Drosophila melanogaster Snx6 (Sorting nexin)

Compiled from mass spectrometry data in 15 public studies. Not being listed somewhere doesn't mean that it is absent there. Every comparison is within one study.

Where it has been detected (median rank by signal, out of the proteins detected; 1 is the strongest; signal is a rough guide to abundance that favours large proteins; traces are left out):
* testis | rank 940 of 5700 (1 study)
* midgut | rank 740 of 2400 (1 study)
* embryo | rank 600 of 1600 (1 study)
* S2R+ cells | rank 1100 of 4200 (1 study)
* S2 cells (Drosophila melanogaster with Cricket paralysis virus) | rank 640 of 1400 (1 study)
* S2 cells | rank 640 of 1400 (1 study)
* prepupa | rank 1600 of 6900 (1 study)
* head | rank 1500 of 5300 (3 studies, 1300 to 1900)
* whole body | rank 1700 of 4900 (2 studies, 1400 to 2000)
* larva | rank 1900 of 5100 (2 studies, 1600 to 2100)

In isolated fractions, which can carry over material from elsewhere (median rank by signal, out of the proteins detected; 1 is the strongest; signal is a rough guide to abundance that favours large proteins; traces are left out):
* L2-4 cells, soluble nuclear extract | rank 640 of 3800 (1 study)
* L2-4 cells, membranes | rank 790 of 3900 (1 study)
* L2-4 cells, cytoplasm | rank 730 of 3300 (1 study)
* L2-4 cells, chromatin | rank 770 of 3400 (1 study)
* S2 cells, lipid droplets | rank 1000 of 4100 (1 study)

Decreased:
* fat body of third instar Drosophila melanogaster larvae; POLγ exonuclease-deficient mtDNA mutator vs tamas wild-type control: 2.1x (n=4)

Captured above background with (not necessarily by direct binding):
* streptavidin pull-downs of biotinylated proteins from Drosophila S2 cells; dSTING-MiniTurbo pull-down vs EGFP control: 2.7x (n=6)
* streptavidin pull-downs from testes lysates of Drosophila expressing GFP nanobody-TurboID; Cmb:GFP with GFP nanobody-TurboID vs flies without Cmb:GFP: 3.5x (n=3)